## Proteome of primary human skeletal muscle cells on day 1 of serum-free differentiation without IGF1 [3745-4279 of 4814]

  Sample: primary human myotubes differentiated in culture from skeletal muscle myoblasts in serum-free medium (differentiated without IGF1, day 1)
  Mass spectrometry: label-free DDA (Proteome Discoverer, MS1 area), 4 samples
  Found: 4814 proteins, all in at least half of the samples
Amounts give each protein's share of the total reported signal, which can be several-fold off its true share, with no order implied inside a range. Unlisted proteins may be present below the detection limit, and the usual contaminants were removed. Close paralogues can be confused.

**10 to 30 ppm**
Gene	Description
AACS	Acetoacetyl-CoA synthetase
AAMP	Angio-associated migratory cell protein
AARS2	Alanine--tRNA ligase, mitochondrial
ABCC4	ATP-binding cassette sub-family C member 4
ABHD16A	Phosphatidylserine lipase ABHD16A
ACBD6	Acyl-CoA-binding domain-containing protein 6
ACSF3	Malonate--CoA ligase ACSF3, mitochondrial
ACSS3	Acyl-CoA synthetase short-chain family member 3, mitochondrial
ADNP	Activity-dependent neuroprotector homeobox protein
AGO3	Protein argonaute-3
AGPAT4	1-acyl-sn-glycerol-3-phosphate acyltransferase delta
AHCTF1	Protein ELYS
AKAP13	A-kinase anchor protein 13
AKAP8	A-kinase anchor protein 8
AKAP8L	A-kinase anchor protein 8-like
AKT1S1	Proline-rich AKT1 substrate 1
AKT3	RAC-gamma serine/threonine-protein kinase
ALDH5A1	Succinate-semialdehyde dehydrogenase, mitochondrial
ALG1	Chitobiosyldiphosphodolichol beta-mannosyltransferase
ALG9	Alpha-1,2-mannosyltransferase ALG9
ALKBH5	RNA demethylase ALKBH5
ANAPC7	Anaphase-promoting complex subunit 7
ANKMY2	Ankyrin repeat and MYND domain-containing protein 2
ANKRD1	Ankyrin repeat domain-containing protein 1
APIP	Methylthioribulose-1-phosphate dehydratase
ARAP1	Arf-GAP with Rho-GAP domain, ANK repeat and PH domain-containing protein 1
ARB2A	Cotranscriptional regulator ARB2A
ARFIP2	Arfaptin-2
ARG1	Arginase-1
ARHGAP12	Rho GTPase-activating protein 12
ARHGEF12	Rho guanine nucleotide exchange factor 12
ARHGEF6	Rho guanine nucleotide exchange factor 6
ARLN	Sarcoplasmic/endoplasmic reticulum calcium ATPase regulator ARLN
ARMC8	Armadillo repeat-containing protein 8
ARMCX1	Armadillo repeat-containing X-linked protein 1
ARPP19	cAMP-regulated phosphoprotein 19
ASCC3	Activating signal cointegrator 1 complex subunit 3
ATG12	Ubiquitin-like protein ATG12
ATG9A	Autophagy-related protein 9A
ATP11C	Phospholipid-transporting ATPase IG
ATP1A2	Sodium/potassium-transporting ATPase subunit alpha-2
ATP2A1	Sarcoplasmic/endoplasmic reticulum calcium ATPase 1
ATP4A	Potassium-transporting ATPase alpha chain 1
ATP6AP1	V-type proton ATPase subunit S1
ATP6AP2	Renin receptor
ATP6V0A2	V-type proton ATPase 116 kDa subunit a 2
ATP6V1F	V-type proton ATPase subunit F
ATPAF2	ATP synthase mitochondrial F1 complex assembly factor 2
ATXN3	Ataxin-3
AUH	Methylglutaconyl-CoA hydratase, mitochondrial
BAZ1B	Tyrosine-protein kinase BAZ1B
BCAS3	BCAS3 microtubule associated cell migration factor
BCKDHA	2-oxoisovalerate dehydrogenase subunit alpha, mitochondrial
BOLA2	BolA-like protein 2
BOP1	Ribosome biogenesis protein BOP1
BORCS6	BLOC-1-related complex subunit 6
BSDC1	BSD domain-containing protein 1
C17orf75	Protein Njmu-R1
C1GALT1	Glycoprotein-N-acetylgalactosamine 3-beta-galactosyltransferase 1
C8orf33	UPF0488 protein C8orf33
CACNA1S	Voltage-dependent L-type calcium channel subunit alpha-1S
CADM2	Cell adhesion molecule 2
CAMK1	Calcium/calmodulin-dependent protein kinase type 1
CAMLG	Guided entry of tail-anchored proteins factor CAMLG
CAMSAP2	Calmodulin-regulated spectrin-associated protein 2
CC2D1A	Coiled-coil and C2 domain-containing protein 1A
CCDC141	Coiled-coil domain-containing protein 141
CCDC80	Coiled-coil domain-containing protein 80
CCZ1B	Vacuolar fusion protein CCZ1 homolog B
CDC16	Cell division cycle protein 16 homolog
CDC37L1	Hsp90 co-chaperone Cdc37-like 1
CDK9	Cyclin-dependent kinase 9
CES1	Liver carboxylesterase 1
CHKB	Choline/ethanolamine kinase
CHMP7	Charged multivesicular body protein 7
CHST14	Carbohydrate sulfotransferase 14
CHUK	Inhibitor of nuclear factor kappa-B kinase subunit alpha
CLIC3	Chloride intracellular channel protein 3
CLMP	CXADR-like membrane protein
CLN6	Ceroid-lipofuscinosis neuronal protein 6
CNOT10	CCR4-NOT transcription complex subunit 10
CNPY2	Protein canopy homolog 2
CNTNAP1	Contactin-associated protein 1
COG1	Conserved oligomeric Golgi complex subunit 1
COG3	Conserved oligomeric Golgi complex subunit 3
COL4A2	Collagen alpha-2(IV) chain
COQ9	Ubiquinone biosynthesis protein COQ9, mitochondrial
CORO1A	Coronin-1A
CORO2B	Coronin-2B
COX5B	Cytochrome c oxidase subunit 5B, mitochondrial
CPSF1	Cleavage and polyadenylation specificity factor subunit 1
CPSF4	Cleavage and polyadenylation specificity factor subunit 4
CSNK1G1	Casein kinase I isoform gamma-1
CSTF2T	Cleavage stimulation factor subunit 2 tau variant
CTIF	CBP80/20-dependent translation initiation factor
CTR9	RNA polymerase-associated protein CTR9 homolog
DBR1	Lariat debranching enzyme
DCAF1	DDB1- and CUL4-associated factor 1
DCAKD	Dephospho-CoA kinase domain-containing protein
DCBLD2	Discoidin, CUB and LCCL domain-containing protein 2
DCTN5	Dynactin subunit 5
DDR2	Discoidin domain-containing receptor 2
DDX24	ATP-dependent RNA helicase DDX24
DDX3Y	ATP-dependent RNA helicase DDX3Y
DDX50	ATP-dependent RNA helicase DDX50
DDX54	ATP-dependent RNA helicase DDX54
DGAT1	Diacylglycerol O-acyltransferase 1
DGKZ	Diacylglycerol kinase zeta
DHRS7B	Dehydrogenase/reductase SDR family member 7B
DHX16	Pre-mRNA-splicing factor ATP-dependent RNA helicase DHX16
DHX36	ATP-dependent DNA/RNA helicase DHX36
DHX38	Pre-mRNA-splicing factor ATP-dependent RNA helicase PRP16
DIDO1	Death-inducer obliterator 1
DIMT1	Dimethyladenosine transferase
DIP2B	Disco-interacting protein 2 homolog B
DIS3L2	DIS3-like exonuclease 2
DNAAF10	Dynein axonemal assembly factor 10
DNAJC16	DnaJ homolog subfamily C member 16
DNASE1L1	Deoxyribonuclease-1-like 1
DNMBP	Dynamin-binding protein
DNTTIP2	Deoxynucleotidyltransferase terminal-interacting protein 2
DOCK1	Dedicator of cytokinesis protein 1
DOHH	Deoxyhypusine hydroxylase
DOP1B	Protein DOP1B
DUSP12	Dual specificity protein phosphatase 12
ECHDC3	Enoyl-CoA hydratase domain-containing protein 3, mitochondrial
EGLN1	Egl nine homolog 1
EHBP1	EH domain-binding protein 1
EHD3	EH domain-containing protein 3
EHHADH	Peroxisomal bifunctional enzyme
EIF2D	Eukaryotic translation initiation factor 2D
EIF4E2	Eukaryotic translation initiation factor 4E type 2
EIPR1	EARP and GARP complex-interacting protein 1
ELP2	Elongator complex protein 2
EPN2	Epsin-2
ERCC1	DNA excision repair protein ERCC-1
ERCC4	DNA repair endonuclease XPF
ERMP1	Endoplasmic reticulum metallopeptidase 1
FAM118B	Protein FAM118B
FAM177A1	Protein FAM177A1
FBN1	Fibrillin-1
FBXL18	F-box/LRR-repeat protein 18
FBXO22	F-box only protein 22
FCHSD1	F-BAR and double SH3 domains protein 1
FGFR4	Fibroblast growth factor receptor 4
FIBP	Acidic fibroblast growth factor intracellular-binding protein
FKBP5	Peptidyl-prolyl cis-trans isomerase FKBP5
FLAD1	FAD synthase
FMNL1	Formin-like protein 1
FOCAD	Focadhesin
FOXK1	Forkhead box protein K1
FRMD8	FERM domain-containing protein 8
FRYL	Protein furry homolog-like
FTSJ1	tRNA (cytidine(32)/guanosine(34)-2'-O)-methyltransferase
GALT	Galactose-1-phosphate uridylyltransferase
GAMT	Guanidinoacetate N-methyltransferase
GATAD2A	Transcriptional repressor p66-alpha
GATAD2B	Transcriptional repressor p66-beta
GGA1	ADP-ribosylation factor-binding protein GGA1
GGT5	Glutathione hydrolase 5 proenzyme
GIT1	ARF GTPase-activating protein GIT1
GLMN	Glomulin
GNA14	Guanine nucleotide-binding protein subunit alpha-14
GNE	Bifunctional UDP-N-acetylglucosamine 2-epimerase/N-acetylmannosamine kinase
GOLGA4	Golgin subfamily A member 4
GOLGA5	Golgin subfamily A member 5
GOLM2	Protein GOLM2
GOSR2	Golgi SNAP receptor complex member 2
GPC2	Glypican-2
GPHN	Gephyrin
GREM1	Gremlin-1
GRK2	Beta-adrenergic receptor kinase 1
GSK3A	Glycogen synthase kinase-3 alpha
GSK3B	Glycogen synthase kinase-3 beta
GTF2E1	General transcription factor IIE subunit 1
GTPBP4	GTP-binding protein 4
GUSB	Beta-glucuronidase
HACD1	Very-long-chain (3R)-3-hydroxyacyl-CoA dehydratase 1
HAL	Histidine ammonia-lyase
HARS2	Histidine--tRNA ligase, mitochondrial
HEATR1	HEAT repeat-containing protein 1
HIGD1A	HIG1 domain family member 1A, mitochondrial
HLA-E	HLA class I histocompatibility antigen, alpha chain E
HLCS	Biotin--protein ligase
HMGCS1	Hydroxymethylglutaryl-CoA synthase, cytoplasmic
HSD3B7	3 beta-hydroxysteroid dehydrogenase type 7
HSPA14	Heat shock 70 kDa protein 14
HSPA4L	Heat shock 70 kDa protein 4L
HYPK	Huntingtin-interacting protein K
IFI35	Interferon-induced 35 kDa protein
IFIT5	Interferon-induced protein with tetratricopeptide repeats 5
IFT27	Intraflagellar transport protein 27 homolog
IGF2	Insulin-like growth factor 2
IMPACT	Protein IMPACT
IMPDH1	Inosine-5'-monophosphate dehydrogenase 1
INPP4B	Inositol polyphosphate 4-phosphatase type II
INPP5K	Inositol polyphosphate 5-phosphatase K
INPPL1	Phosphatidylinositol 3,4,5-trisphosphate 5-phosphatase 2
IPO11	Importin-11
IPO8	Importin-8
IRAK4	Interleukin-1 receptor-associated kinase 4
IREB2	Iron-responsive element-binding protein 2
IRF2BPL	Probable E3 ubiquitin-protein ligase IRF2BPL
ISCA1	Iron-sulfur cluster assembly 1 homolog, mitochondrial
ISOC1	Isochorismatase domain-containing protein 1
ITFG1	T-cell immunomodulatory protein
ITGA1	Integrin alpha-1
ITGA4	Integrin alpha-4
ITGB2	Integrin beta-2
ITGB8	Integrin beta-8
ITSN1	Intersectin-1
KANK1	KN motif and ankyrin repeat domain-containing protein 1
KCTD10	BTB/POZ domain-containing adapter for CUL3-mediated RhoA degradation protein 3
KDM1A	Lysine-specific histone demethylase 1A
KLHL31	Kelch-like protein 31
KLHL40	Kelch-like protein 40
KRI1	Protein KRI1 homolog
LACC1	Purine nucleoside phosphorylase LACC1
LAMA2	Laminin subunit alpha-2
LAMTOR4	Ragulator complex protein LAMTOR4
LARP4B	La-related protein 4B
LCMT1	Leucine carboxyl methyltransferase 1
LDLRAP1	Low density lipoprotein receptor adapter protein 1
LIG3	DNA ligase 3
LIMD1	LIM domain-containing protein 1
LMOD1	Leiomodin-1
LMOD2	Leiomodin-2
LPAR1	Lysophosphatidic acid receptor 1
LPCAT1	Lysophosphatidylcholine acyltransferase 1
LPGAT1	Acyl-CoA:lysophosphatidylglycerol acyltransferase 1
LRCH1	Leucine-rich repeat and calponin homology domain-containing protein 1
LRCH3	DISP complex protein LRCH3
LSM7	U6 snRNA-associated Sm-like protein LSm7
LTV1	Protein LTV1 homolog
LYRM4	LYR motif-containing protein 4
LYRM7	Complex III assembly factor LYRM7
MAK16	Protein MAK16 homolog
MANBA	Beta-mannosidase
MAPRE2	Microtubule-associated protein RP/EB family member 2
MARK3	MAP/microtubule affinity-regulating kinase 3
MBD3	Methyl-CpG-binding domain protein 3
MCMBP	Mini-chromosome maintenance complex-binding protein
MDK	Midkine
METTL1	tRNA (guanine-N(7)-)-methyltransferase
METTL14	N(6)-adenosine-methyltransferase non-catalytic subunit METTL14
MGAT1	Alpha-1,3-mannosyl-glycoprotein 2-beta-N-acetylglucosaminyltransferase
MGMT	Methylated-DNA--protein-cysteine methyltransferase
MID1	E3 ubiquitin-protein ligase Midline-1
MOB1B	MOB kinase activator 1B
MOB3A	MOB kinase activator 3A
MOV10	Helicase MOV-10
MRAS	Ras-related protein M-Ras
MRPL21	Large ribosomal subunit protein bL21m
MRPL27	Large ribosomal subunit protein bL27m
MRPL53	Large ribosomal subunit protein mL53
MRPS14	Small ribosomal subunit protein uS14m
MRPS17	Small ribosomal subunit protein uS17m
MRPS21	Small ribosomal subunit protein bS21m
MRPS28	Small ribosomal subunit protein bS1m
MRPS30	Large ribosomal subunit protein mL65
MSH6	DNA mismatch repair protein Msh6
MTA1	Metastasis-associated protein MTA1
MTOR	Serine/threonine-protein kinase mTOR
MTPAP	Poly(A) RNA polymerase, mitochondrial
MTX3	Metaxin-3
MVD	Diphosphomevalonate decarboxylase
MVK	Mevalonate kinase
MYCBP	c-Myc-binding protein
MYO9B	Unconventional myosin-IXb
MYOM3	Myomesin-3
MYOT	Myotilin
MYPN	Myopalladin
MZT2B	Mitotic-spindle organizing protein 2B
NAA25	N-alpha-acetyltransferase 25, NatB auxiliary subunit
NACC1	Nucleus accumbens-associated protein 1
NADSYN1	Glutamine-dependent NAD(+) synthetase
NAGLU	Alpha-N-acetylglucosaminidase
NAT1	Arylamine N-acetyltransferase 1
NBN	Nibrin
NCS1	Neuronal calcium sensor 1
NDC1	Nucleoporin NDC1
NDC80	Kinetochore protein NDC80 homolog
NELFCD	Negative elongation factor C/D
NFKB2	Nuclear factor NF-kappa-B p100 subunit
NFKBIB	NF-kappa-B inhibitor beta
NFU1	NFU1 iron-sulfur cluster scaffold homolog, mitochondrial
NFYC	Nuclear transcription factor Y subunit gamma
NGDN	Neuroguidin
NIBAN1	Protein Niban 1
NME7	Nucleoside diphosphate kinase homolog 7
NMNAT1	Nicotinamide/nicotinic acid mononucleotide adenylyltransferase 1
NOC4L	Nucleolar complex protein 4 homolog
NOL3	Nucleolar protein 3
NOL9	Polynucleotide 5'-hydroxyl-kinase NOL9
NOMO1	BOS complex subunit NOMO1
NOTCH1	Neurogenic locus notch homolog protein 1
NR3C1	Glucocorticoid receptor
NRBP2	Nuclear receptor-binding protein 2
NSA2	Ribosome biogenesis protein NSA2 homolog
NT5DC3	5'-nucleotidase domain-containing protein 3
NTN4	Netrin-4
NUDT19	Acyl-coenzyme A diphosphatase NUDT19
NUDT3	Diphosphoinositol polyphosphate phosphohydrolase 1
NUDT9	ADP-ribose pyrophosphatase, mitochondrial
NUP188	Nucleoporin NUP188
NUP43	Nucleoporin Nup43
ODR4	Protein odr-4 homolog
OGFOD1	Prolyl 3-hydroxylase OGFOD1
OPLAH	5-oxoprolinase
OSBPL11	Oxysterol-binding protein-related protein 11
OSBPL9	Oxysterol-binding protein-related protein 9
OSTC	Oligosaccharyltransferase complex subunit OSTC
OTUD4	OTU domain-containing protein 4
PAAF1	Proteasomal ATPase-associated factor 1
PAF1	RNA polymerase II-associated factor 1 homolog
PAK1IP1	p21-activated protein kinase-interacting protein 1
PBLD	Phenazine biosynthesis-like domain-containing protein
PBX1	Pre-B-cell leukemia transcription factor 1
PCCA	Propionyl-CoA carboxylase alpha chain, mitochondrial
PCDH7	Protocadherin-7
PCM1	Pericentriolar material 1 protein
PDP1	[Pyruvate dehydrogenase [acetyl-transferring]]-phosphatase 1, mitochondrial
PDPK1	3-phosphoinositide-dependent protein kinase 1
PDS5A	Sister chromatid cohesion protein PDS5 homolog A
PDXDC1	Pyridoxal-dependent decarboxylase domain-containing protein 1
PDXP	Chronophin
PEDS1	Plasmanylethanolamine desaturase 1
PEX19	Peroxisomal biogenesis factor 19
PGPEP1	Pyroglutamyl-peptidase 1
PHAX	Phosphorylated adapter RNA export protein
PHF23	PHD finger protein 23
PI4KA	Phosphatidylinositol 4-kinase alpha
PIK3C3	Phosphatidylinositol 3-kinase catalytic subunit type 3
PLA2G4A	Cytosolic phospholipase A2
PLCB4	1-phosphatidylinositol 4,5-bisphosphate phosphodiesterase beta-4
PLSCR3	Phospholipid scramblase 3
PNO1	RNA-binding protein PNO1
PNPLA8	Calcium-independent phospholipase A2-gamma
POGLUT1	Protein O-glucosyltransferase 1
POGLUT2	Protein O-glucosyltransferase 2
POLR2A	DNA-directed RNA polymerase II subunit RPB1
POLR2C	DNA-directed RNA polymerase II subunit RPB3
POLR2G	DNA-directed RNA polymerase II subunit RPB7
POP4	Ribonuclease P protein subunit p29
POTEF	POTE ankyrin domain family member F
PPAT	Amidophosphoribosyltransferase
PPFIA1	Liprin-alpha-1
PPIP5K2	Inositol hexakisphosphate and diphosphoinositol-pentakisphosphate kinase 2
PPP1R12C	Protein phosphatase 1 regulatory subunit 12C
PPP2R3A	Serine/threonine-protein phosphatase 2A regulatory subunit B'' subunit alpha
PPP2R5C	Serine/threonine-protein phosphatase 2A 56 kDa regulatory subunit gamma isoform
PRIM2	DNA primase large subunit
PRKAB1	5'-AMP-activated protein kinase subunit beta-1
PRKAB2	5'-AMP-activated protein kinase subunit beta-2
PRKAG1	5'-AMP-activated protein kinase subunit gamma-1
PRKCI	Protein kinase C iota type
PRMT3	Protein arginine N-methyltransferase 3
PRPF39	Pre-mRNA-processing factor 39
PRRC2A	Protein PRRC2A
PRUNE1	Exopolyphosphatase PRUNE1
PSEN2	Presenilin-2
PSMG3	Proteasome assembly chaperone 3
PTGR2	Prostaglandin reductase 2
PTPN2	Tyrosine-protein phosphatase non-receptor type 2
PTPRF	Receptor-type tyrosine-protein phosphatase F
PTPRG	Receptor-type tyrosine-protein phosphatase gamma
PUS1	Pseudouridylate synthase 1 homolog
RAB27B	Ras-related protein Rab-27B
RAB29	Ras-related protein Rab-7L1
RABGEF1	Rab5 GDP/GTP exchange factor
RAP2A	Ras-related protein Rap-2a
RARS2	Probable arginine--tRNA ligase, mitochondrial
RASA3	Ras GTPase-activating protein 3
RASSF4	Ras association domain-containing protein 4
RBFOX2	RNA binding protein fox-1 homolog 2
RBM28	RNA-binding protein 28
RFC1	Replication factor C subunit 1
RIOK3	Serine/threonine-protein kinase RIO3
RIPOR1	Rho family-interacting cell polarization regulator 1
RMND1	Required for meiotic nuclear division protein 1 homolog
RNASET2	Ribonuclease T2
RND3	Rho-related GTP-binding protein RhoE
RNF181	E3 ubiquitin-protein ligase RNF181
RNF20	E3 ubiquitin-protein ligase BRE1A
RNF213	E3 ubiquitin-protein ligase RNF213
RNF25	E3 ubiquitin-protein ligase RNF25
RNF31	E3 ubiquitin-protein ligase RNF31
RNF40	E3 ubiquitin-protein ligase BRE1B
RPIA	Ribose-5-phosphate isomerase
RPP40	Ribonuclease P protein subunit p40
RPS21	Small ribosomal subunit protein eS21
RRP15	RRP15-like protein
RRP1B	Ribosomal RNA processing protein 1 homolog B
RUFY3	Protein RUFY3
SAMD4B	Protein Smaug homolog 2
SAMD9	Sterile alpha motif domain-containing protein 9
SAMHD1	Deoxynucleoside triphosphate triphosphohydrolase SAMHD1
SBF1	Myotubularin-related protein 5
SCAF11	Protein SCAF11
SCAF4	SR-related and CTD-associated factor 4
SCFD2	Sec1 family domain-containing protein 2
SCO2	Protein SCO2 homolog, mitochondrial
SCUBE3	Signal peptide, CUB and EGF-like domain-containing protein 3
SDC1	Syndecan-1
SDF2	Stromal cell-derived factor 2
SDR39U1	Epimerase family protein SDR39U1
SELENOF	Selenoprotein F
SEPTIN4	Septin-4
SEPTIN6	Septin-6
SERPINB9	Serpin B9
SETD3	Actin-histidine N-methyltransferase
SGSH	N-sulphoglucosamine sulphohydrolase
SH3D19	SH3 domain-containing protein 19
SHD	SH2 domain-containing adapter protein D
SIL1	Nucleotide exchange factor SIL1
SIRT2	NAD-dependent protein deacetylase sirtuin-2
SIRT5	NAD-dependent protein deacylase sirtuin-5, mitochondrial
SLC12A7	Solute carrier family 12 member 7
SLC25A17	Peroxisomal membrane protein PMP34
SLC25A46	Mitochondrial outer membrane protein SLC25A46
SLC35E1	Solute carrier family 35 member E1
SLC39A6	Zinc transporter ZIP6
SLC4A1AP	Kanadaptin
SLC7A1	High affinity cationic amino acid transporter 1
SLC9A6	Sodium/hydrogen exchanger 6
SMAD5	Mothers against decapentaplegic homolog 5
SMARCC1	SWI/SNF complex subunit SMARCC1
SMG1	Serine/threonine-protein kinase SMG1
SMG8	Nonsense-mediated mRNA decay factor SMG8
SMN1	Survival motor neuron protein
SMYD1	Histone-lysine N-methyltransferase SMYD1
SNAPIN	SNARE-associated protein Snapin
SNF8	Vacuolar-sorting protein SNF8
SNX33	Sorting nexin-33
SNX7	Sorting nexin-7
SORBS1	Sorbin and SH3 domain-containing protein 1
SP100	Nuclear autoantigen Sp-100
SPAST	Spastin
SPATS2	Spermatogenesis-associated serine-rich protein 2
SPECC1	Cytospin-B
SPG21	Maspardin
SQLE	Squalene monooxygenase
SSH3	Protein phosphatase Slingshot homolog 3
STAT5B	Signal transducer and activator of transcription 5B
STBD1	Starch-binding domain-containing protein 1
STK17B	Serine/threonine-protein kinase 17B
STK3	Serine/threonine-protein kinase 3
SUGP2	SURP and G-patch domain-containing protein 2
SULT1A4	Sulfotransferase 1A4
SUPV3L1	ATP-dependent RNA helicase SUPV3L1, mitochondrial
SYMPK	Symplekin
SYNE1	Nesprin-1
SYTL2	Synaptotagmin-like protein 2
TAOK3	Serine/threonine-protein kinase TAO3
TARS2	Threonine--tRNA ligase, mitochondrial
TARS3	Threonine--tRNA ligase 2, cytoplasmic
TBC1D22A	TBC1 domain family member 22A
TBC1D23	TBC1 domain family member 23
TBC1D24	TBC1 domain family member 24
TBC1D9B	TBC1 domain family member 9B
TBK1	Serine/threonine-protein kinase TBK1
TCEA3	Transcription elongation factor A protein 3
TCEAL4	Transcription elongation factor A protein-like 4
TFCP2	Alpha-globin transcription factor CP2
TFE3	Transcription factor E3
THBD	Thrombomodulin
THOC5	THO complex subunit 5
TJP2	Tight junction protein 2
TMA16	Translation machinery-associated protein 16
TMEM119	Transmembrane protein 119
TMEM120A	Transmembrane protein 120A
TMEM201	Transmembrane protein 201
TMEM47	Transmembrane protein 47
TMEM70	Transmembrane protein 70, mitochondrial
TMEM9B	Transmembrane protein 9B
TMOD1	Tropomodulin-1
TNFAIP8L3	Tumor necrosis factor alpha-induced protein 8-like protein 3
TOM1L1	TOM1-like protein 1
TRAPPC6B	Trafficking protein particle complex subunit 6B
TRIM22	E3 ubiquitin-protein ligase TRIM22
TRIM38	E3 ubiquitin-protein ligase TRIM38
TRIM56	E3 ubiquitin-protein ligase TRIM56
TRIP4	Activating signal cointegrator 1
TRMT1	tRNA (guanine(26)-N(2))-dimethyltransferase
TRMT6	tRNA (adenine(58)-N(1))-methyltransferase non-catalytic subunit TRM6
TSR1	Pre-rRNA-processing protein TSR1 homolog
TTC9C	Tetratricopeptide repeat protein 9C
TTL	Tubulin--tyrosine ligase
TXLNG	Gamma-taxilin
UBA7	Ubiquitin-like modifier-activating enzyme 7
UBE2E3	Ubiquitin-conjugating enzyme E2 E3
UBE2G1	Ubiquitin-conjugating enzyme E2 G1
UBE2Q1	Ubiquitin-conjugating enzyme E2 Q1
UBQLN4	Ubiquilin-4
UEVLD	Ubiquitin-conjugating enzyme E2 variant 3
UFSP2	Ufm1-specific protease 2
UPF2	Regulator of nonsense transcripts 2
USP24	Ubiquitin carboxyl-terminal hydrolase 24
USP25	Ubiquitin carboxyl-terminal hydrolase 25
USP4	Ubiquitin carboxyl-terminal hydrolase 4
UTP18	U3 small nucleolar RNA-associated protein 18 homolog
VASN	Vasorin
VAV2	Guanine nucleotide exchange factor VAV2
VCAN	Versican core protein
VLDLR	Very low-density lipoprotein receptor
VPS16	Vacuolar protein sorting-associated protein 16 homolog
VPS18	Vacuolar protein sorting-associated protein 18 homolog
VPS39	Vam6/Vps39-like protein
VPS50	Syndetin
VPS51	Vacuolar protein sorting-associated protein 51 homolog
VTI1A	Vesicle transport through interaction with t-SNAREs homolog 1A
WDR11	WD repeat-containing protein 11
WDR3	WD repeat-containing protein 3
WDR33	pre-mRNA 3' end processing protein WDR33
WDR36	WD repeat-containing protein 36
WDR37	WD repeat-containing protein 37
WDR48	WD repeat-containing protein 48
WDR70	WD repeat-containing protein 70
WDR75	WD repeat-containing protein 75
WFS1	Wolframin
WRNIP1	ATPase WRNIP1
XPC	DNA repair protein complementing XP-C cells
XPO5	Exportin-5
YARS2	Tyrosine--tRNA ligase, mitochondrial
YIPF3	Protein YIPF3
YTHDF3	YTH domain-containing family protein 3
ZC3H18	Zinc finger CCCH domain-containing protein 18
ZC3H4	Zinc finger CCCH domain-containing protein 4
ZC3HC1	Zinc finger C3HC-type protein 1
ZCCHC8	Zinc finger CCHC domain-containing protein 8
ZEB1	Zinc finger E-box-binding homeobox 1
ZFYVE21	Zinc finger FYVE domain-containing protein 21
ZMAT3	Zinc finger matrin-type protein 3
ZNF512	Zinc finger protein 512
ZNF638	Zinc finger protein 638